# Lipids in Ankrd55-deficient mouse CD4+ T cells activated without polarizing cytokines (C8 positive mode)

Naive CD4+ T cells from Ankrd55-deficient C57BL/6 mice were activated for three days with anti-CD3 and anti-CD28 and no added cytokines (Th0). ANKRD55 is a mitochondria-associated ankyrin-repeat protein whose locus is linked to autoimmune disease. Isopropanol lipid extracts were analysed by C8 reversed-phase positive-mode mass spectrometry.

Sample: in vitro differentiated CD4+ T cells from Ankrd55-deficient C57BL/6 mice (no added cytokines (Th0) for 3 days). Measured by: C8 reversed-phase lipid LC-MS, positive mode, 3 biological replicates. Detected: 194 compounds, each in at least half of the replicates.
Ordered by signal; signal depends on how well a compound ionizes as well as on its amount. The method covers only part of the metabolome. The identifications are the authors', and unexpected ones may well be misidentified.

PC 34:2
PC 34:1
PC 36:3
PC 32:1
PC 36:2
PC 36:1
PC 32:0
PC 30:0
PC P-36:3 or PC O-36:4
PC P-34:0 or PC O-34:1
PC P-36:2 or PC O-36:3
PC 34:0
PC 36:4
PC 38:6
PC 40:6
PS 36:1
PC 30:1
PC P-36:0 or PC O-36:1
PC 38:4
PC 38:3
SM 18:1;O2/16:0
PC 36:0
PC 38:2
PC P-36:1 or PC O-36:2
PC 32:2
PE 38:2
PC P-38:5 or PC O-38:6
DG 34:1
DG 32:0
PC 40:9
PS 34:1
PE 38:4
LPE 20:0
PE 34:0
DG 34:0
Cer 18:1;O2/24:0
PC P-38:3 or PC O-38:4
PE 36:1
PE 40:6
PE P-38:6 or PE O-38:7
PE P-36:4 or PE O-36:5
DG 36:4
Palmitoylethanolamide
PE P-38:5 or PE O-38:6
PC 34:3
DG 36:1
SM 18:1;O2/24:0
SM 18:1;O2/24:1
PI 34:0
PE 36:0
TG 50:1
TG 48:0
Sphingosine
TG 50:0
PC P-34:1 or PC O-34:2
PS 36:2
PE 36:2
DG 36:2
TG 52:1
PE P-38:4 or PE O-38:5
PC P-34:3 or PC O-34:4
PE P-40:6 or PE O-40:7
DG 30:0
DG 38:4
DG 32:1
PE 38:6
LPC 18:0
Cer 18:1;O2/16:0
TG 52:2
PE P-34:1 or PE O-34:2
PE 36:4
LPC 16:0
PE 32:0
TG 48:1
PC 34:4
TG 46:0
Cer 18:1;O2/24:1
TG 52:0
PC P-36:4 or PC O-36:5
DG 34:2
TG 50:2
TG 45:2
PE P-36:1 or PE O-36:2
SM 18:1;O2/22:0
Cer 18:1;O2/22:0
PE 34:2
TG 54:2
PS 40:6
TG 54:3
DG 36:0
SM 18:1;O2/16:1
PE 32:1
TG 54:1
PC P-38:6 or PC O-38:7
SM 18:1;O2/18:0
PE P-36:3 or PE O-36:4
PI 38:4
PE 36:3
TG 52:3
CE 18:1
Cholesterol
TG 54:4
PC P-40:6 or PC O-40:7
TG 46:1
SM 18:1;O2/14:0
PE P-36:2 or PE O-36:3
TG 54:5
LPC 18:1
TG 42:0
DG 36:3
Coenzyme Q9
PC P-34:2 or PC O-34:3
MG 18:0
PS 32:0
TG 48:2
CE 20:4
TG 44:0
DG 38:5
TG 56:5
PE 38:5
PI 32:1
CE 18:2
TG 50:3
TG 51:1
CE 16:0
TG 49:1
TG 49:0
TG 47:0
TG 56:4
PE P-34:2 or PE O-34:3
TG 56:1
CE 16:1
TG 51:0
SM 18:1;O2/20:0
TG 56:3
TG 54:6
PE P-36:0 or PE O-36:1
TG 56:6
LPC 24:0
Coenzyme Q10
TG 56:2
TG 52:4
PI 36:2
TG 56:7
TG 47:1
TG 51:2
LPE 18:0
DG 32:2
SM 18:1;O2/18:1
PC P-34:4 or PC O-34:5
SM 18:1;O2/22:1
PI 36:4
TG 53:2
PC 36:4;O
PI 34:1
TG 45:0
LPC 14:0
TG 49:2
LPC 20:0
PC 40:10
CE 18:0
CE 22:6
LPC 16:1
CE 14:0
TG 44:1
LPC P-18:0 or LPC O-18:1
LPC P-16:0 or LPC O-16:1
TG 46:2
TG 58:7
MG 16:1
TG 52:5
MG 14:1
LPC 20:1
LPE 16:0
TG 45:1
DG 34:3
CE 20:3
MG 20:4
CE 20:5
TG 47:2
TG 52:6
LPE 22:0
TG 54:7
CE 18:3
LPC 22:5
TG 53:3
TG 50:4
Lanosterol
PC 34:2;O
LPE 18:1
TG 43:0
LPC 20:4
LPC 22:6
TG 48:3

Phosphatidylcholines such as PC 34:2, PC 34:1 and PC 36:3 lead the list, followed by ether-linked PCs, phosphatidylserine and sphingomyelin, while triglycerides and cholesteryl esters rank lower. Phosphatidylcholines ionize efficiently in positive mode, which favours them in this ranking.